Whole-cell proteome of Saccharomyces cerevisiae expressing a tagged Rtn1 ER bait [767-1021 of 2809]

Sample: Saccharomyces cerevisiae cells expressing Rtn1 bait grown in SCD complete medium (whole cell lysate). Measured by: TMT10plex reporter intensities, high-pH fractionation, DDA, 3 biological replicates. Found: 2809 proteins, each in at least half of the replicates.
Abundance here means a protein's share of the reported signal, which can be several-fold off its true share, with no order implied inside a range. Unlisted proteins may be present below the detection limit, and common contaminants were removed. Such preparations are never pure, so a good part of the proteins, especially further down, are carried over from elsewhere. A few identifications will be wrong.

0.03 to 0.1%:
gene,accession,description,known_location
ADE1,P27616,Phosphoribosylaminoimidazole-succinocarboxamide synthase,
AHA1,Q12449,Hsp90 co-chaperone AHA1,cytoplasm
AIM21,P40563,Altered inheritance of mitochondria protein 21,cytoplasm and cytoskeleton
ARO10,Q06408,Transaminated amino acid decarboxylase,cytoplasm
ARP5,P53946,Actin-related protein 5,nucleus
AYR1,P40471,NADPH-dependent 1-acyldihydroxyacetone phosphate reductase,lipid droplet and mitochondrion
BLM10,P43583,Proteasome activator BLM10,nucleus and cytoplasm
BNA3,P47039,Probable kynurenine--oxoglutarate transaminase BNA3,cytoplasm and mitochondrion
BOI1,P38041,BEM1-interacting protein 1,bud and bud neck
BOS1,P25385,Protein transport protein BOS1,Golgi and endoplasmic reticulum
BRE1,Q07457,E3 ubiquitin-protein ligase BRE1,nucleus
BRE5,P53741,UBP3-associated protein BRE5,
BUD3,P25558,Bud site selection protein 3,
BUD6,P41697,Bud site selection protein 6,
CCR4,P31384,CCR4-Not complex 3'-5'-exoribonuclease subunit Ccr4,cytoplasm and nucleus
CDC10,P25342,Cell division control protein 10,membrane and bud neck
CHS5,Q12114,Chitin biosynthesis protein CHS5,Golgi
CKA2,P19454,Casein kinase II subunit alpha',
COG6,P53959,Conserved oligomeric Golgi complex subunit 6,Golgi
CPR3,P25719,"Peptidyl-prolyl cis-trans isomerase C, mitochondrial",mitochondrion
CSL4,P53859,Exosome complex component CSL4,cytoplasm and nucleus
CWH41,P53008,Mannosyl-oligosaccharide glucosidase,endoplasmic reticulum
CYR1,P08678,Adenylate cyclase,
DCP1,Q12517,mRNA-decapping enzyme subunit 1,cytoplasm and p-body
DCP2,P53550,m7GpppN-mRNA hydrolase,cytoplasm and p-body
DCS1,Q06151,m7GpppX diphosphatase,cytoplasm and perinuclear region
DIC1,Q06143,Mitochondrial dicarboxylate transporter,mitochondrion
DOA1,P36037,Protein DOA1,nucleus and cytoplasm
DOM34,P33309,Protein DOM34,cytoplasm
DUT1,P33317,Deoxyuridine 5'-triphosphate nucleotidohydrolase,
EAP1,P36041,Protein EAP1,cytoplasm
ECM29,P38737,Proteasome component ECM29,cytoplasm and nucleus
EMG1,Q06287,Ribosomal RNA small subunit methyltransferase NEP1,nucleus and nucleolus
ERG1,P32476,Squalene epoxidase ERG1,microsome membrane and endoplasmic reticulum
ESF1,Q06344,Pre-rRNA-processing protein ESF1,nucleus and nucleolus
ETR1,P38071,"Enoyl-[acyl-carrier-protein] reductase, mitochondrial",mitochondrion
FCY1,Q12178,Cytosine deaminase,cytoplasm and nucleus
FES1,P38260,Hsp70 nucleotide exchange factor FES1,cytoplasm
GAL11,P19659,Mediator of RNA polymerase II transcription subunit 15,nucleus
GPD1,Q00055,Glycerol-3-phosphate dehydrogenase [NAD(+)] 1,cytoplasm and peroxisome
GPP2,P40106,Glycerol-1-phosphate phosphohydrolase 2,cytoplasm and nucleus
HAS1,Q03532,ATP-dependent RNA helicase HAS1,nucleus and nucleolus
HCA4,P20448,ATP-dependent RNA helicase HCA4,nucleus and nucleolus
HEM12,P32347,Uroporphyrinogen decarboxylase,nucleus and cytoplasm
HEM15,P16622,"Ferrochelatase, mitochondrial",mitochondrion
HPT1,Q04178,Hypoxanthine-guanine phosphoribosyltransferase,cytoplasm and nucleus
HRP1,Q99383,Nuclear polyadenylated RNA-binding protein 4,cytoplasm and nucleus
HSM3,P38348,DNA mismatch repair protein HSM3,cytoplasm
HYR1,P40581,Glutathione peroxidase-like peroxiredoxin HYR1,cytoplasm and mitochondrion
ILV6,P25605,"Acetolactate synthase small subunit, mitochondrial",mitochondrion
IMP2',P32351,Sugar utilization regulatory protein IMP2,
IPI3,P53877,Pre-rRNA-processing protein IPI3,nucleus
ISD11,Q6Q560,Protein ISD11,mitochondrion
LAS17,Q12446,Proline-rich protein LAS17,
LYS9,P38999,"Saccharopine dehydrogenase [NADP(+), L-glutamate-forming]",
MAK11,P20484,Protein MAK11,nucleus and nucleolus
MAK16,P10962,Protein MAK16,nucleus
MCK1,P21965,Protein kinase MCK1,
MCM3,P24279,DNA replication licensing factor MCM3,nucleus
MCM5,P29496,Minichromosome maintenance protein 5,nucleus
MCM6,P53091,DNA replication licensing factor MCM6,nucleus
MDM20,Q12387,N-terminal acetyltransferase B complex subunit MDM20,cytoplasm
MGM101,P32787,Mitochondrial genome maintenance protein MGM101,mitochondrion
MRN1,Q08925,RNA-binding protein MRN1,cytoplasm
MSS51,P32335,"Protein MSS51, mitochondrial",mitochondrion
MYO5,Q04439,Myosin-5,cytoplasm and cytoskeleton
NAB6,Q03735,RNA-binding protein NAB6,cytoplasm
NEO1,P40527,Phospholipid-transporting ATPase NEO1,endosome membrane and Golgi
NOP15,P53927,Ribosome biogenesis protein 15,cytoplasm and nucleus
NPA3,P47122,GPN-loop GTPase 1,cytoplasm
NUP133,P36161,Nucleoporin NUP133,nucleus and nuclear pore complex
NUP188,P52593,Nucleoporin NUP188,nucleus and nuclear pore complex
PAL1,Q05518,Protein PAL1,cell membrane
PAN3,P36102,PAN2-PAN3 deadenylation complex subunit PAN3,cytoplasm
PCS60,P38137,Oxalate--CoA ligase,peroxisome
PCT1,P13259,Choline-phosphate cytidylyltransferase,membrane
PDB1,P32473,"Pyruvate dehydrogenase E1 component subunit beta, mitochondrial",mitochondrion
PDR5,P33302,Pleiotropic ABC efflux transporter of multiple drugs,cell membrane
PLP2,Q12017,Phosducin-like protein 2,cytoplasm
PMR1,P13586,Calcium-transporting ATPase 1,Golgi
PRE5,P40302,Proteasome subunit alpha type-6,cytoplasm and nucleus
PUS7,Q08647,Multisubstrate pseudouridine synthase 7,nucleus and cytoplasm
PYC1,P11154,Pyruvate carboxylase 1,cytoplasm
RAI1,P53063,Decapping nuclease RAI1,nucleus
RCF1,Q03713,"Respiratory supercomplex factor 1, mitochondrial",mitochondrion
RCK2,P38623,Serine/threonine-protein kinase RCK2,cytoplasm
RFC3,P38629,Replication factor C subunit 3,nucleus
RGD2,P43556,Rho-GTPase-activating protein RGD2,
RNA1,P11745,Ran GTPase-activating protein 1,cytoplasm
RNT1,Q02555,Ribonuclease 3,
ROK1,P45818,ATP-dependent RNA helicase ROK1,nucleus and nucleolus
RPB3,P16370,DNA-directed RNA polymerase II subunit RPB3,nucleus
RPS10B,P46784,Small ribosomal subunit protein eS10B,cytoplasm
RRP3,P38712,ATP-dependent rRNA helicase RRP3,nucleus
RRP45,Q05636,Exosome complex component RRP45,cytoplasm and nucleus
RRP8,P38961,25S rRNA (adenine(645)-N(1))-methyltransferase,nucleus and nucleolus
RSC3,Q06639,Chromatin structure-remodeling complex protein RSC3,nucleus
RVS161,P25343,Reduced viability upon starvation protein 161,cytoplasm and cytoskeleton
SAM4,Q08985,Homocysteine S-methyltransferase 2,cytoplasm and nucleus
SBA1,P28707,Co-chaperone protein SBA1,
SEC18,P18759,Vesicular-fusion protein SEC18,cytoplasm
SEC5,P89102,Exocyst complex component SEC5,
SEN1,Q00416,Helicase SEN1,nucleus
SET2,P46995,"Histone-lysine N-methyltransferase, H3 lysine-36 specific",nucleus and chromosome
SGV1,P23293,Serine/threonine-protein kinase BUR1,nucleus
SKT5,P34226,Chitin synthase regulator SKT5,cell membrane
SMC4,Q12267,Structural maintenance of chromosomes protein 4,nucleus and cytoplasm
SMY2,P32909,Protein SMY2,cytoplasm
SNF7,P39929,Vacuolar-sorting protein SNF7,cytoplasm and endosome membrane
SOD2,P00447,"Superoxide dismutase [Mn], mitochondrial",mitochondrion
SPC110,P32380,Spindle pole body component 110,nucleus and cytoplasm
SPC42,P36094,Spindle pole body component SPC42,nucleus and cytoplasm
SRP101,P32916,Signal recognition particle receptor subunit alpha homolog,endoplasmic reticulum
SRP21,P32342,Signal recognition particle subunit SRP21,cytoplasm and nucleus
SSA4,P22202,Heat shock protein SSA4,cytoplasm
SSF1,P38789,Ribosome biogenesis protein SSF1,nucleus and nucleolus
STE20,Q03497,Serine/threonine-protein kinase STE20,cytoplasm and nucleus
SXM1,Q04175,Importin beta SMX1,cytoplasm and nucleus
TAN1,P53072,tRNA acetyltransferase TAN1,cytoplasm and nucleus
TDA1,Q03533,Serine/threonine-protein kinase TDA1,cytoplasm and nucleus
TFS1,P14306,Carboxypeptidase Y inhibitor,cytoplasm
THO2,P53552,THO complex subunit 2,nucleus
TPA1,P40032,"Prolyl 3,4-dihydroxylase TPA1",nucleus
TPD3,P31383,Protein phosphatase PP2A regulatory subunit A,
TPM2,P40414,Tropomyosin-2,cytoplasm and cytoskeleton
TRL1,P09880,tRNA ligase,
TRS23,Q03784,Trafficking protein particle complex subunit 23,Golgi and endoplasmic reticulum
TUB2,P02557,Tubulin beta chain,cytoplasm and cytoskeleton
TUM1,Q08686,Thiosulfate sulfurtransferase TUM1,mitochondrion and cytoplasm
UBP1,P25037,Ubiquitin carboxyl-terminal hydrolase 1,
UTP11,P34247,U3 small nucleolar RNA-associated protein 11,nucleus and nucleolus
UTP14,Q04500,U3 small nucleolar RNA-associated protein 14,nucleus and nucleolus
UTP15,Q04305,U3 small nucleolar RNA-associated protein 15,nucleus and nucleolus
UTP9,P38882,U3 small nucleolar RNA-associated protein 9,nucleus and nucleolus
VAC14,Q06708,Vacuole morphology and inheritance protein 14,vacuole
VPS17,P32913,Vacuolar protein sorting-associated protein 17,endomembrane system
VPS29,P38759,Vacuolar protein sorting-associated protein 29,
VPS4,P52917,Vacuolar protein sorting-associated protein 4,endosome membrane
YCF1,P39109,Metal resistance protein YCF1,vacuole
YCK2,P23292,Casein kinase I homolog 2,cell membrane
YCP4,P25349,Flavoprotein-like protein YCP4,cytoplasm and membrane raft
YJR142W,P47173,Uncharacterized protein YJR142W,
YKR018C,P36114,IML2-like protein YKR018C,cytoplasm and nucleus
YME1,P32795,Mitochondrial inner membrane i-AAA protease supercomplex subunit YME1,mitochondrion
YMR099C,Q03161,Glucose-6-phosphate 1-epimerase,
YPR127W,Q06494,Putative pyridoxal reductase,cytoplasm and nucleus
ZTA1,P38230,Probable quinone oxidoreductase,

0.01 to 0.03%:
gene,accession,description,known_location
ADE8,P04161,Phosphoribosylglycinamide formyltransferase,
AIM24,P47127,"Altered inheritance of mitochondria protein 24, mitochondrial",mitochondrion
AKL1,P38080,Serine/threonine-protein kinase AKL1,
AMS1,P22855,Alpha-mannosidase,vacuole
AOS1,Q06624,DNA damage tolerance protein RHC31,
APL4,Q12028,AP-1 complex subunit gamma-1,cytoplasm and Golgi
ARF2,P19146,ADP-ribosylation factor 2,Golgi
ARG8,P18544,"Acetylornithine aminotransferase, mitochondrial",mitochondrion
ATG27,P46989,Autophagy-related protein 27,cytoplasmic vesicle membrane and Golgi
BFR2,Q06631,Protein BFR2,nucleus and nucleolus
BUD14,P27637,Bud site selection protein 14,
BUD27,P43573,Bud site selection protein 27,cytoplasm
BZZ1,P38822,Protein BZZ1,cytoplasm and cytoskeleton
CBR1,P38626,NADH-cytochrome b5 reductase 1,mitochondrion
CMS1,Q07897,Protein CMS1,nucleus
COG8,Q04632,Conserved oligomeric Golgi complex subunit 8,Golgi
CTT1,P06115,Catalase T,cytoplasm
DIG1,Q03063,Down-regulator of invasive growth 1,nucleus
DNF1,P32660,Phospholipid-transporting ATPase DNF1,cell membrane and endosome membrane
DNF2,Q12675,Phospholipid-transporting ATPase DNF2,cell membrane
DSD1,P53095,D-serine dehydratase,
ENT1,Q12518,Epsin-1,cytoplasm and membrane
EXO84,P38261,Exocyst complex component EXO84,cytoplasmic vesicle and secretory vesicle
FSF1,Q12029,Sideroflexin FSF1,mitochondrion
FUN30,P31380,ATP-dependent helicase FUN30,nucleus and chromosome
GCV3,P39726,"Glycine cleavage system H protein, mitochondrial",mitochondrion
GRX1,P25373,Glutaredoxin-1,cytoplasm and nucleus
GSY2,P27472,Glycogen [starch] synthase isoform 2,cytoplasm and cytosol
HAT2,P39984,Histone acetyltransferase type B subunit 2,cytoplasm and nucleus
HEK2,P38199,Heterogeneous nuclear rnp K-like protein 2,cytoplasm and p-body
HEM13,P11353,Oxygen-dependent coproporphyrinogen-III oxidase,cytoplasm
HHF1,P02309,Histone H4,nucleus and chromosome
HRI1,Q05905,Protein HRI1,cytoplasm and nucleus
HRK1,Q08732,Serine/threonine-protein kinase HRK1,cytoplasm
IDH2,P28241,"Isocitrate dehydrogenase [NAD] subunit 2, mitochondrial",mitochondrion
IDI1,P15496,Isopentenyl-diphosphate delta-isomerase,cytoplasm
IRR1,P40541,Cohesin subunit SCC3,nucleus and chromosome
ISN1,Q99312,IMP-specific 5'-nucleotidase 1,
ISW2,Q08773,ISWI chromatin-remodeling complex ATPase ISW2,nucleus
KCS1,Q12494,Inositol hexakisphosphate kinase 1,cytoplasm
KRE5,P22023,Killer toxin-resistance protein 5,endoplasmic reticulum
KRR1,P25586,KRR1 small subunit processome component,nucleus and nucleolus
LAP3,Q01532,"Cysteine proteinase 1, mitochondrial",cytoplasm and mitochondrion
LEU9,Q12166,"2-isopropylmalate synthase 2, mitochondrial",mitochondrion
LTV1,P34078,Protein LTV1,nucleus and cytoplasm
LYS21,Q12122,"Homocitrate synthase, mitochondrial",mitochondrion
MAD1,P40957,Spindle assembly checkpoint component MAD1,nucleus
MCM2,P29469,DNA replication licensing factor MCM2,nucleus
MDH2,P22133,"Malate dehydrogenase, cytoplasmic",cytoplasm
MDY2,Q12285,Ubiquitin-like protein MDY2,cytoplasm and cytosol
MNN1,P39106,"Alpha-1,3-mannosyltransferase MNN1",Golgi
MNN2,P38069,"Alpha-1,2-mannosyltransferase MNN2",Golgi
MRPL20,P22354,Large ribosomal subunit protein mL58,mitochondrion
NAB2,P32505,Nuclear polyadenylated RNA-binding protein NAB2,nucleus and cytoplasm
NAN1,Q02931,NET1-associated nuclear protein 1,nucleus and nucleolus
NAP1,P25293,Nucleosome assembly protein,cytoplasm and nucleus
NAR1,P23503,Cytosolic Fe-S cluster assembly factor NAR1,cytoplasm and nucleus
NFU1,P32860,"NifU-like protein, mitochondrial",mitochondrion
NMA1,Q06178,Nicotinamide/nicotinic acid mononucleotide adenylyltransferase 1,cytoplasm and nucleus
NSA1,P53136,Ribosome biogenesis protein NSA1,nucleus and nucleolus
NUP159,P40477,Nucleoporin NUP159,nucleus and nuclear pore complex
PBP1,P53297,PAB1-binding protein 1,cytoplasm and nucleus
PCM1,P38628,Phosphoacetylglucosamine mutase,cytoplasm and nucleus
PEP4,P07267,Saccharopepsin,vacuole
PHO81,P17442,Phosphate system positive regulatory protein PHO81,cytoplasm and nucleus
PKC1,P24583,Protein kinase C-like 1,
POL1,P13382,DNA polymerase alpha catalytic subunit A,nucleus
PRE10,P21242,Probable proteasome subunit alpha type-7,cytoplasm and nucleus
PRE3,P38624,Proteasome subunit beta type-1,cytoplasm and nucleus
PTC5,Q12511,"[Pyruvate dehydrogenase [acetyl-transferring]]-phosphatase 1, mitochondrial",mitochondrion
PWP2,P25635,Periodic tryptophan protein 2,nucleus and nucleolus
PXR1,P53335,Protein PXR1,nucleus and nucleolus
PYK2,P52489,Pyruvate kinase 2,
RAD3,P06839,General transcription and DNA repair factor IIH helicase subunit XPD/RAD3,nucleus
RFS1,P38234,Protein RFS1,cytoplasm and membrane raft
RIO2,P40160,Serine/threonine-protein kinase RIO2,cytoplasm and nucleus
RKI1,Q12189,Ribose-5-phosphate isomerase,
RPB5,P20434,"DNA-directed RNA polymerases I, II, and III subunit RPABC1",nucleus
RPL15A,P05748,Large ribosomal subunit protein eL15A,cytoplasm
RPL6A,Q02326,Large ribosomal subunit protein eL6A,cytoplasm
RPN10,P38886,26S proteasome regulatory subunit RPN10,
RPN3,P40016,26S proteasome regulatory subunit RPN3,
RPS29A,P41057,Small ribosomal subunit protein uS14A,cytoplasm
RPS29B,P41058,Small ribosomal subunit protein uS14B,cytoplasm
RRP17,Q04031,Ribosomal RNA-processing protein 17,nucleus and nucleolus
RSM23,Q01163,Small ribosomal subunit protein mS29,mitochondrion
SEC1,P30619,Protein transport protein SEC1,
SEC2,P17065,Rab guanine nucleotide exchange factor SEC2,bud neck and bud tip
SER33,P40510,D-3-phosphoglycerate dehydrogenase 2,
SFB2,P53953,SED5-binding protein 2,cytoplasm and Golgi
SHE10,P53075,Outer spore wall assembly protein SHE10,mitochondrion
SKI3,P17883,Superkiller protein 3,cytoplasm and nucleus
SPE2,P21182,S-adenosylmethionine decarboxylase proenzyme,
STE23,Q06010,A-factor-processing enzyme,membrane
SUA7,P29055,Transcription initiation factor IIB,nucleus
SWI3,P32591,SWI/SNF complex subunit SWI3,nucleus
TIM9,O74700,Mitochondrial import inner membrane translocase subunit TIM9,mitochondrion
TOM71,P38825,Protein TOM71,mitochondrion
UBX5,Q06682,UBX domain-containing protein 5,nucleus and cytoplasm
UFD2,P54860,E4 ubiquitin-protein ligase UFD2,cytoplasm and nucleus
UNG1,P12887,Uracil-DNA glycosylase,mitochondrion and nucleus
UTP18,P40362,U3 small nucleolar RNA-associated protein 18,nucleus and nucleolus
VAC8,P39968,Vacuolar protein 8,vacuole
VID27,P40157,Vacuolar import and degradation protein 27,cytoplasm
VPS45,P38932,Vacuolar protein sorting-associated protein 45,cytoplasm and vacuole
XKS1,P42826,Xylulose kinase,cytoplasm
YCR016W,P25617,Uncharacterized protein YCR016W,
YGK1,P53144,5'-deoxynucleotidase YGK1,